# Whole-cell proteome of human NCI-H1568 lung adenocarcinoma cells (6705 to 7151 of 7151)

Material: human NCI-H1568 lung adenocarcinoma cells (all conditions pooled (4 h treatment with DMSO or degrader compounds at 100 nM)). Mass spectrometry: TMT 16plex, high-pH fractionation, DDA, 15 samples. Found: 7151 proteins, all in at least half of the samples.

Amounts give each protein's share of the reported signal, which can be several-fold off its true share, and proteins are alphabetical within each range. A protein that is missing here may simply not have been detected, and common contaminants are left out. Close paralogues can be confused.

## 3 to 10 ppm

| gene name | protein |
| --- | --- |
| A0A1P0AZG4 |  |
| A0A2R8Y611 |  |
| ABAT | 4-aminobutyrate aminotransferase, mitochondrial |
| ABL1 | Tyrosine-protein kinase ABL1 |
| ABRACL | Costars family protein ABRACL |
| ABTB3 | Ankyrin repeat- and BTB/POZ domain-containing protein 3 |
| ACADS | Short-chain specific acyl-CoA dehydrogenase, mitochondrial |
| ACTR3B | Actin-related protein 3B |
| ADAT1 | tRNA-specific adenosine deaminase 1 |
| ADGRF4 | Adhesion G protein-coupled receptor F4 |
| AEN | Apoptosis-enhancing nuclease |
| AGR2/AGR3 | Anterior gradient protein 2 homolog |
| AKT3 | RAC-gamma serine/threonine-protein kinase |
| ALKBH8 | tRNA (carboxymethyluridine(34)-5-O)-methyltransferase ALKBH8 |
| ANKIB1 | Ankyrin repeat and IBR domain-containing protein 1 |
| ANTKMT | Adenine nucleotide translocase lysine N-methyltransferase |
| ANXA6 | Annexin A6 |
| ARL5A/ARL5B | ADP-ribosylation factor-like protein 5A |
| ARMCX5 | Armadillo repeat-containing X-linked protein 5 |
| ARPC1B | Actin-related protein 2/3 complex subunit 1B |
| ARSA | Arylsulfatase A |
| ARSB | Arylsulfatase B |
| ARVCF | Splicing regulator ARVCF |
| ASB9 | Ankyrin repeat and SOCS box protein 9 |
| ASMTL | Probable bifunctional dTTP/UTP pyrophosphatase/methyltransferase protein |
| ASNSD1 | Asparagine synthetase domain-containing protein 1 |
| ASPM | Abnormal spindle-like microcephaly-associated protein |
| ASTE1 | Single-strand DNA endonuclease ASTE1 |
| ATP6V1B1 | V-type proton ATPase subunit B, kidney isoform |
| ATP8B1 | Phospholipid-transporting ATPase IC |
| AZGP1 | Zinc-alpha-2-glycoprotein |
| B4GALT7 | Beta-1,4-galactosyltransferase 7 |
| BANP | Protein BANP |
| BBS2 | BBSome complex member BBS2 |
| BCOR | BCL-6 corepressor |
| BLTP3A | Bridge-like lipid transfer protein family member 3A |
| BMP1 | Bone morphogenetic protein 1 |
| BRPF3 | Bromodomain and PHD finger-containing protein 3 |
| BTBD9 | BTB/POZ domain-containing protein 9 |
| C15orf39 | Uncharacterized protein C15orf39 |
| C2CD2L | Phospholipid transfer protein C2CD2L |
| CABIN1 | Calcineurin-binding protein cabin-1 |
| CAMKMT | Calmodulin-lysine N-methyltransferase |
| CBLL1 | E3 ubiquitin-protein ligase Hakai |
| CBX2 | Chromobox protein homolog 2 |
| CCDC106 | Coiled-coil domain-containing protein 106 |
| CCDC125 | Coiled-coil domain-containing protein 125 |
| CCDC141 | Coiled-coil domain-containing protein 141 |
| CCNDBP1 | Cyclin-D1-binding protein 1 |
| CCNE1 | G1/S-specific cyclin-E1 |
| CCNL2 | Cyclin-L2 |
| CCNT2 | Cyclin-T2 |
| CCNY | Cyclin-Y |
| CDC42EP2 | Cdc42 effector protein 2 |
| CDK5RAP1 | Mitochondrial tRNA methylthiotransferase CDK5RAP1 |
| CDX2/CDX1/CDX4 | Homeobox protein CDX-2 |
| CEBPZOS | Protein CEBPZOS |
| CENPO | Centromere protein O |
| CENPQ | Centromere protein Q |
| CEP120 | Centrosomal protein of 120 kDa |
| CEP63 | Centrosomal protein of 63 kDa |
| CHD6 | Chromodomain-helicase-DNA-binding protein 6 |
| CHSY1 | Chondroitin sulfate synthase 1 |
| CKS2 | Cyclin-dependent kinases regulatory subunit 2 |
| CLIC3 | Chloride intracellular channel protein 3 |
| CLMP | CXADR-like membrane protein |
| CMTM4 | CKLF-like MARVEL transmembrane domain-containing protein 4 |
| CNEP1R1 | Nuclear envelope phosphatase-regulatory subunit 1 |
| CNNM2 | Metal transporter CNNM2 |
| COA4 | Cytochrome c oxidase assembly factor 4 homolog, mitochondrial |
| COMMD3 | COMM domain-containing protein 3 |
| COQ7 | NADPH-dependent 3-demethoxyubiquinone 3-hydroxylase, mitochondrial |
| COX11 | Cytochrome c oxidase assembly protein COX11, mitochondrial |
| CPS1 | Carbamoyl-phosphate synthase [ammonia], mitochondrial |
| CROT | Peroxisomal carnitine O-octanoyltransferase |
| CRY2/CRY1 | Cryptochrome-2 |
| CTAG2 | Cancer/testis antigen 2 |
| CTC1 | CST complex subunit CTC1 |
| CYTH2 | Cytohesin-2 |
| DALRD3 | DALR anticodon-binding domain-containing protein 3 |
| DCAF5 | DDB1- and CUL4-associated factor 5 |
| DCTD | Deoxycytidylate deaminase |
| DDHD1 | Phospholipase DDHD1 |
| DENND11 | DENN domain-containing protein 11 |
| DESI2 | Deubiquitinase DESI2 |
| DFFB | DNA fragmentation factor subunit beta |
| DGKQ | Diacylglycerol kinase theta |
| DGKZ | Diacylglycerol kinase zeta |
| DNAJC14 | DnaJ homolog subfamily C member 14 |
| DOLPP1 | Dolichyldiphosphatase 1 |
| DRAM2 | DNA damage-regulated autophagy modulator protein 2 |
| DSE | Dermatan-sulfate epimerase |
| DTD2 | D-aminoacyl-tRNA deacylase 2 |
| DTX2 | Probable E3 ubiquitin-protein ligase DTX2 |
| DUSP1 | Dual specificity protein phosphatase 1 |
| DUSP14 | Dual specificity protein phosphatase 14 |
| DXO | Decapping and exoribonuclease protein |
| DYNC2I2 | Cytoplasmic dynein 2 intermediate chain 2 |
| E2F3 | Transcription factor E2F3 |
| EFCAB14 | EF-hand calcium-binding domain-containing protein 14 |
| EMB | Embigin |
| EME1 | Structure-specific endonuclease subunit EME1 |
| ENG | Endoglin |
| ERCC1 | DNA excision repair protein ERCC-1 |
| ERCC8 | DNA excision repair protein ERCC-8 |
| ETFDH | Electron transfer flavoprotein-ubiquinone oxidoreductase, mitochondrial |
| FADS3 | Fatty acid desaturase 3 |
| FAM118A | Protein FAM118A |
| FAM13A | Protein FAM13A |
| FAM193B | Protein FAM193B |
| FAM199X | Protein FAM199X |
| FAM221A | Protein FAM221A |
| FAM241B | Protein FAM241B |
| FAM8A1 | Protein FAM8A1 |
| FBXO45 | F-box/SPRY domain-containing protein 1 |
| FHIP1A | FHF complex subunit HOOK-interacting protein 1A |
| FIG4 | Polyphosphoinositide phosphatase |
| FITM2 | Acyl-coenzyme A diphosphatase FITM2 |
| FKBPL | FK506-binding protein-like |
| FMNL3 | Formin-like protein 3 |
| FOLR1 | Folate receptor alpha |
| G6PC3 | Glucose-6-phosphatase 3 |
| GABARAP | Gamma-aminobutyric acid receptor-associated protein |
| GALM | Galactose mutarotase |
| GALNT14 | Polypeptide N-acetylgalactosaminyltransferase 14 |
| GALNT4 | Polypeptide N-acetylgalactosaminyltransferase 4 |
| GDPD1 | Lysophospholipase D GDPD1 |
| GFOD1 | Glucose-fructose oxidoreductase domain-containing protein 1 |
| GJC1 | Gap junction gamma-1 protein |
| GMEB2 | Glucocorticoid modulatory element-binding protein 2 |
| GNPTAB | N-acetylglucosamine-1-phosphotransferase subunits alpha/beta |
| GOLT1B | Vesicle transport protein GOT1B |
| GON4L/YY1AP1 | GON-4-like protein |
| GORAB | RAB6-interacting golgin |
| GOSR2 | Golgi SNAP receptor complex member 2 |
| GPATCH2 | G patch domain-containing protein 2 |
| GPBP1 | Vasculin |
| GRK6/GRK5 | G protein-coupled receptor kinase 6 |
| HASPIN | Serine/threonine-protein kinase haspin |
| HEMK2 | Methyltransferase HEMK2 |
| HERPUD2 | Homocysteine-responsive endoplasmic reticulum-resident ubiquitin-like domain member 2 protein |
| HIGD1A/HIGD1C | HIG1 domain family member 1A, mitochondrial |
| HMGXB4 | HMG domain-containing protein 4 |
| HOMEZ | Homeobox and leucine zipper protein Homez |
| HPSE | Heparanase |
| HSD3B1/HSD3B2 | 3 beta-hydroxysteroid dehydrogenase/Delta 5-->4-isomerase type 1 |
| HSD3B7 | 3 beta-hydroxysteroid dehydrogenase type 7 |
| HSP90AA4P | Putative heat shock protein HSP 90-alpha A4 |
| HSPA12A | Heat shock 70 kDa protein 12A |
| HSPBAP1 | HSPB1-associated protein 1 |
| ID1 | DNA-binding protein inhibitor ID-1 |
| IFT172 | Intraflagellar transport protein 172 homolog |
| IGFBP2 | Insulin-like growth factor-binding protein 2 |
| INIP | SOSS complex subunit C |
| INO80B | INO80 complex subunit B |
| INPP5F | Phosphatidylinositide phosphatase SAC2 |
| IQGAP3 | Ras GTPase-activating-like protein IQGAP3 |
| ITPR1 | Inositol 1,4,5-trisphosphate-gated calcium channel ITPR1 |
| JAG1 | Protein jagged-1 |
| JPH2 | Junctophilin-2 |
| JRKL | Jerky protein homolog-like |
| KCTD21 | BTB/POZ domain-containing protein KCTD21 |
| KCTD9 | BTB/POZ domain-containing protein KCTD9 |
| KDELR3 | ER lumen protein-retaining receptor 3 |
| KLHDC10 | Kelch domain-containing protein 10 |
| KLK6 | Kallikrein-6 |
| KLKB1 | Plasma kallikrein |
| KMT2C | Histone-lysine N-methyltransferase 2C |
| KPTN | KICSTOR complex protein kaptin |
| LDB1/LDB2 | LIM domain-binding protein 1 |
| LENG1 | Leukocyte receptor cluster member 1 |
| LIN37 | Protein lin-37 homolog |
| LIN9 | Protein lin-9 homolog |
| LPIN3 | Phosphatidate phosphatase LPIN3 |
| LRP1 | Prolow-density lipoprotein receptor-related protein 1 |
| LTBP3 | Latent-transforming growth factor beta-binding protein 3 |
| LTO1 | Protein LTO1 homolog |
| LYZ | Lysozyme C |
| MACIR | Macrophage immunometabolism regulator |
| MAGI3 | Membrane-associated guanylate kinase, WW and PDZ domain-containing protein 3 |
| MAN2B2 | Epididymis-specific alpha-mannosidase |
| MANEAL | Glycoprotein endo-alpha-1,2-mannosidase-like protein |
| MAPDA | N6-Methyl-AMP deaminase |
| MAPK7 | Mitogen-activated protein kinase 7 |
| MBP | Myelin basic protein |
| MCUB | Calcium uniporter regulatory subunit MCUb, mitochondrial |
| MDM2 | E3 ubiquitin-protein ligase Mdm2 |
| MED25 | Mediator of RNA polymerase II transcription subunit 25 |
| MED7 | Mediator of RNA polymerase II transcription subunit 7 |
| METTL26 | Methyltransferase-like 26 |
| MFSD8 | Major facilitator superfamily domain-containing protein 8 |
| MIEN1 | Migration and invasion enhancer 1 |
| MKRN1 | E3 ubiquitin-protein ligase makorin-1 |
| MLLT6 | Protein AF-17 |
| MNT | Max-binding protein MNT |
| MOXD1 | DBH-like monooxygenase protein 1 |
| MREG | Melanoregulin |
| MRPL52 | Large ribosomal subunit protein mL52 |
| MRPS12 | Small ribosomal subunit protein uS12m |
| MRPS14 | Small ribosomal subunit protein uS14m |
| MT-CO3 | Cytochrome c oxidase subunit 3 |
| MTBP | Mdm2-binding protein |
| MTMR11 | Myotubularin-related protein 11 |
| MTMR3 | Phosphatidylinositol-3,5-bisphosphate 3-phosphatase MTMR3 |
| MTSS1 | Protein MTSS 1 |
| MVB12B | Multivesicular body subunit 12B |
| MYH11 | Myosin-11 |
| MYO9A | Unconventional myosin-IXa |
| N4BP2L2 | NEDD4-binding protein 2-like 2 |
| NAAA | N-acylethanolamine-hydrolyzing acid amidase |
| NDUFAF6 | NADH dehydrogenase (ubiquinone) complex I, assembly factor 6 |
| NEIL2 | Endonuclease 8-like 2 |
| NEK1 | Serine/threonine-protein kinase Nek1 |
| NFYA | Nuclear transcription factor Y subunit alpha |
| NGEF | Ephexin-1 |
| NGRN | Neugrin |
| NHERF2 | Na(+)/H(+) exchange regulatory cofactor NHE-RF2 |
| NME6 | Nucleoside diphosphate kinase 6 |
| NOTCH3 | Neurogenic locus notch homolog protein 3 |
| NPHP3 | Nephrocystin-3 |
| OMA1 | Metalloendopeptidase OMA1, mitochondrial |
| OPHN1 | Oligophrenin-1 |
| OSBPL10 | Oxysterol-binding protein-related protein 10 |
| OTUD5 | OTU domain-containing protein 5 |
| OXNAD1 | Oxidoreductase NAD-binding domain-containing protein 1 |
| P2RY6 | P2Y purinoceptor 6 |
| PADI2 | Protein-arginine deiminase type-2 |
| PAGR1 | PAXIP1-associated glutamate-rich protein 1 |
| PBX3/PBX4 | Pre-B-cell leukemia transcription factor 3 |
| PCBD2 | Pterin-4-alpha-carbinolamine dehydratase 2 |
| PCGF5 | Polycomb group RING finger protein 5 |
| PCYOX1L | Prenylcysteine oxidase 1-like |
| PDE5A | cGMP-specific 3',5'-cyclic phosphodiesterase |
| PDGFA | Platelet-derived growth factor subunit A |
| PHLDB1 | Pleckstrin homology-like domain family B member 1 |
| PIGO | GPI ethanolamine phosphate transferase 3, catalytic subunit |
| PIP4P1 | Type 1 phosphatidylinositol 4,5-bisphosphate 4-phosphatase |
| PITPNM1 | Membrane-associated phosphatidylinositol transfer protein 1 |
| PKNOX1/PKNOX2 | Homeobox protein PKNOX1 |
| PLAAT3 | Phospholipase A and acyltransferase 3 |
| PLEKHA3 | Pleckstrin homology domain-containing family A member 3 |
| PLEKHA8 | Pleckstrin homology domain-containing family A member 8 |
| PLEKHG4 | Puratrophin-1 |
| PLLP | Plasmolipin |
| PLSCR3 | Phospholipid scramblase 3 |
| POLI | DNA polymerase iota |
| POT1 | Protection of telomeres protein 1 |
| PPP1R15B | Protein phosphatase 1 regulatory subunit 15B |
| PPP1R16A | Protein phosphatase 1 regulatory subunit 16A |
| PPTC7 | Protein phosphatase PTC7 homolog |
| PRXL2B | Prostamide/prostaglandin F synthase |
| PWWP3A | PWWP domain-containing DNA repair factor 3A |
| PYCARD | Apoptosis-associated speck-like protein containing a CARD |
| R3HCC1 | R3H and coiled-coil domain-containing protein 1 |
| R3HCC1L | Coiled-coil domain-containing protein R3HCC1L |
| R3HDM2 | R3H domain-containing protein 2 |
| R3HDM4 | R3H domain-containing protein 4 |
| RAB11FIP3 | Rab11 family-interacting protein 3 |
| RAB29 | Ras-related protein Rab-7L1 |
| RAB3B | Ras-related protein Rab-3B |
| RANGRF | Ran guanine nucleotide release factor |
| RAP1GAP | Rap1 GTPase-activating protein 1 |
| RASSF5 | Ras association domain-containing protein 5 |
| RBBP8NL | RBBP8 N-terminal-like protein |
| RBM23 | Probable RNA-binding protein 23 |
| RBPMS2/ZCCHC3 | RNA-binding protein with multiple splicing 2 |
| RCN3 | Reticulocalbin-3 |
| RIC1 | Guanine nucleotide exchange factor subunit RIC1 |
| RIN2 | Ras and Rab interactor 2 |
| RMND5B | E3 ubiquitin-protein transferase RMND5B |
| RNF168 | E3 ubiquitin-protein ligase RNF168 |
| RNF41 | E3 ubiquitin-protein ligase NRDP1 |
| RPUSD3 | Mitochondrial mRNA pseudouridine synthase RPUSD3 |
| RTEL1 | Regulator of telomere elongation helicase 1 |
| RUBCN | Run domain Beclin-1-interacting and cysteine-rich domain-containing protein |
| SCAP | Sterol regulatory element-binding protein cleavage-activating protein |
| SEC61G | Protein transport protein Sec61 subunit gamma |
| SELENOI | Ethanolaminephosphotransferase 1 |
| SERGEF | Secretion-regulating guanine nucleotide exchange factor |
| SH3YL1 | SH3 domain-containing YSC84-like protein 1 |
| SIGMAR1 | Sigma non-opioid intracellular receptor 1 |
| SIK2 | Serine/threonine-protein kinase SIK2 |
| SIRT6 | NAD-dependent protein deacylase sirtuin-6 |
| SKA2 | Spindle and kinetochore-associated protein 2 |
| SLC27A3 | Long-chain fatty acid transport protein 3 |
| SLC39A1 | Zinc transporter ZIP1 |
| SLC49A4 | Solute carrier family 49 member 4 |
| SLC9A7 | Sodium/hydrogen exchanger 7 |
| SMCR8 | Guanine nucleotide exchange protein SMCR8 |
| SMIM13 | Small integral membrane protein 13 |
| SMPD2 | Sphingomyelin phosphodiesterase 2 |
| SNX19 | Sorting nexin-19 |
| SOWAHB | Ankyrin repeat domain-containing protein SOWAHB |
| SOX13 | Transcription factor SOX-13 |
| SPA17 | Sperm surface protein Sp17 |
| SPICE1 | Spindle and centriole-associated protein 1 |
| SPRED2 | Sprouty-related, EVH1 domain-containing protein 2 |
| SPTLC3 | Serine palmitoyltransferase 3 |
| SRSF8 | Serine/arginine-rich splicing factor 8 |
| STN1 | CST complex subunit STN1 |
| STON2 | Stonin-2 |
| STXBP4 | Syntaxin-binding protein 4 |
| STYK1 | Tyrosine-protein kinase STYK1 |
| SUPT7L | STAGA complex 65 subunit gamma |
| SYNGR1 | Synaptogyrin-1 |
| SYNM | Synemin |
| TADA2B | Transcriptional adapter 2-beta |
| TADA3 | Transcriptional adapter 3 |
| TANGO2 | Transport and Golgi organization protein 2 homolog |
| TASP1 | Threonine aspartase 1 |
| TATDN3 | Deoxyribonuclease TATDN3 |
| TBC1D22A | TBC1 domain family member 22A |
| TBCEL | Tubulin-specific chaperone cofactor E-like protein |
| TDRD7 | Tudor domain-containing protein 7 |
| TFDP2 | Transcription factor Dp-2 |
| THAP11 | THAP domain-containing protein 11 |
| TICRR | Treslin |
| TLCD1 | TLC domain-containing protein 1 |
| TMEM161B | Transmembrane protein 161B |
| TMEM184C | Transmembrane protein 184C |
| TMEM237 | Transmembrane protein 237 |
| TMEM260 | Protein O-mannosyl-transferase TMEM260 |
| TMEM39A | Transmembrane protein 39A |
| TMEM50A | Transmembrane protein 50A |
| TMEM59 | Transmembrane protein 59 |
| TMUB1 | Transmembrane and ubiquitin-like domain-containing protein 1 |
| TNFRSF21 | Tumor necrosis factor receptor superfamily member 21 |
| TNRC6A | Trinucleotide repeat-containing gene 6A protein |
| TOP3B | DNA topoisomerase 3-beta-1 |
| TRAPPC14 | Trafficking protein particle complex subunit 14 |
| TRMT2B | tRNA (uracil-5-)-methyltransferase homolog B |
| TRPC4AP | Short transient receptor potential channel 4-associated protein |
| TSC1 | Hamartin |
| TSC22D4 | TSC22 domain family protein 4 |
| TTC7B | Tetratricopeptide repeat protein 7B |
| TUBGCP5 | Gamma-tubulin complex component 5 |
| TUSC2 | Tumor suppressor candidate 2 |
| TWNK | Twinkle mtDNA helicase |
| TXNRD3 | Thioredoxin reductase 3 |
| UBE2W | Ubiquitin-conjugating enzyme E2 W |
| UNKL | Unk like zinc finger |
| UPF3A | Regulator of nonsense transcripts 3A |
| USP43 | Ubiquitin carboxyl-terminal hydrolase 43 |
| UVSSA | UV-stimulated scaffold protein A |
| UXT | Protein UXT |
| VEZF1 | Vascular endothelial zinc finger 1 |
| VMA22 | Vacuolar ATPase assembly protein VMA22 |
| VMP1 | Vacuole membrane protein 1 |
| WDR13 | WD repeat-containing protein 13 |
| WDR37 | WD repeat-containing protein 37 |
| WDR45 | WD repeat domain phosphoinositide-interacting protein 4 |
| WDR62 | WD repeat-containing protein 62 |
| XRCC3 | DNA repair protein XRCC3 |
| ZBED5 | Zinc finger BED domain-containing protein 5 |
| ZBTB1 | Zinc finger and BTB domain-containing protein 1 |
| ZNF24 | Zinc finger protein 24 |
| ZNF414 | Zinc finger protein 414 |
| ZNF428 | Zinc finger protein 428 |
| ZNF48 | Zinc finger protein 48 |
| ZNF574 | Zinc finger protein 574 |
| ZNF618 | Zinc finger protein 618 |
| ZNF629 | Zinc finger protein 629 |
| ZSWIM8 | Zinc finger SWIM domain-containing protein 8 |

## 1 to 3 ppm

| gene | name |
| --- | --- |
| AFF1 | AF4/FMR2 family member 1 |
| AHDC1 | Transcription factor Gibbin |
| ALPG | Alkaline phosphatase, germ cell type |
| AMD1 | S-adenosylmethionine decarboxylase proenzyme |
| ANKRD27 | Ankyrin repeat domain-containing protein 27 |
| BBX | HMG box transcription factor BBX |
| C5orf24 | UPF0461 protein C5orf24 |
| CCPG1 | Cell cycle progression protein 1 |
| CENPE | Centromere-associated protein E |
| CENPS | Centromere protein S |
| CEP128 | Centrosomal protein of 128 kDa |
| CLCN5 | H(+)/Cl(-) exchange transporter 5 |
| CTNNA2 | Catenin alpha-2 |
| DCLK2/DCX | Serine/threonine-protein kinase DCLK2 |
| DEPDC5 | GATOR1 complex protein DEPDC5 |
| DUSP22 | Dual specificity protein phosphatase 22 |
| EEF1AKMT2 | EEF1A lysine methyltransferase 2 |
| ELL2 | RNA polymerase II elongation factor ELL2 |
| ENGASE | Cytosolic endo-beta-N-acetylglucosaminidase |
| EPAS1 | Endothelial PAS domain-containing protein 1 |
| ERMARD | Endoplasmic reticulum membrane-associated RNA degradation protein |
| ESRRA/ESRRB | Steroid hormone receptor ERR1 |
| FBXO21 | F-box only protein 21 |
| GLRX | Glutaredoxin-1 |
| HIGD2A | HIG1 domain family member 2A, mitochondrial |
| HYCC2 | Hyccin 2 |
| IDUA | Alpha-L-iduronidase |
| IQGAP2 | Ras GTPase-activating-like protein IQGAP2 |
| JAG2 | Protein jagged-2 |
| KLHDC3 | Kelch domain-containing protein 3 |
| KLHL18 | Kelch-like protein 18 |
| LTBP2 | Latent-transforming growth factor beta-binding protein 2 |
| LYST | Lysosomal-trafficking regulator |
| MAGI1 | Membrane-associated guanylate kinase, WW and PDZ domain-containing protein 1 |
| MAP4K2 | Mitogen-activated protein kinase kinase kinase kinase 2 |
| MARF1 | Meiosis regulator and mRNA stability factor 1 |
| MIGA2 | Mitoguardin 2 |
| NCOA1 | Nuclear receptor coactivator 1 |
| NID1 | Nidogen-1 |
| NSD1 | Histone-lysine N-methyltransferase, H3 lysine-36 specific |
| NSUN6 | tRNA (cytosine(72)-C(5))-methyltransferase NSUN6 |
| PALD1 | Paladin |
| PATZ1 | POZ-, AT hook-, and zinc finger-containing protein 1 |
| PCDHA3/PCDHA5/PCDHA7/… | Protocadherin alpha-3 |
| PDCL | Phosducin-like protein |
| PEX26 | Peroxisome assembly protein 26 |
| PHACTR2 | Phosphatase and actin regulator 2 |
| PIAS1 | E3 SUMO-protein ligase PIAS1 |
| PLEKHH1 | Pleckstrin homology domain-containing family H member 1 |
| POM121 | Nuclear envelope pore membrane protein POM 121 |
| RAD51C | DNA repair protein RAD51 homolog 3 |
| RBX1 | E3 ubiquitin-protein ligase RBX1 |
| RCAN1 | Calcipressin-1 |
| RCE1 | CAAX prenyl protease 2 |
| RELB | Transcription factor RelB |
| RLIM | E3 ubiquitin-protein ligase RLIM |
| SCNM1 | Sodium channel modifier 1 |
| SDK1 | Protein sidekick-1 |
| SLC15A4 | Solute carrier family 15 member 4 |
| SLC16A2 | Monocarboxylate transporter 8 |
| SLC25A14 | Brain mitochondrial carrier protein 1 |
| SMURF1 | E3 ubiquitin-protein ligase SMURF1 |
| TAPBPL | Tapasin-related protein |
| TBCCD1 | TBCC domain-containing protein 1 |
| TMEM184B | Transmembrane protein 184B |
| TMEM51 | Transmembrane protein 51 |
| TPRG1L | Tumor protein p63-regulated gene 1-like protein |
| UFSP1 | Ufm1-specific protease 1 |
| WDR35 | WD repeat-containing protein 35 |
| ZNF511 | Zinc finger protein 511 |
| ZNF556 | Zinc finger protein 556 |
| ZNF689 | Zinc finger protein 689 |
| ZNF740 | Zinc finger protein 740 |

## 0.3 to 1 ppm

| symbol | protein name |
| --- | --- |
| ACOT4 | Peroxisomal succinyl-coenzyme A thioesterase |
| ARG1 | Arginase-1 |
| CEP89 | Centrosomal protein of 89 kDa |
| IFT70A | Intraflagellar transport protein 70A |
| NIPA2/NIPAL1 | Magnesium transporter NIPA2 |
| NUDT22 | Uridine diphosphate glucose pyrophosphatase NUDT22 |
| PCTP | Phosphatidylcholine transfer protein |
| SYNE3 | Nesprin-3 |
| TXNDC11 | Thioredoxin domain-containing protein 11 |
| WDFY3 | WD repeat and FYVE domain-containing protein 3 |
| ZNF277 | Zinc finger protein 277 |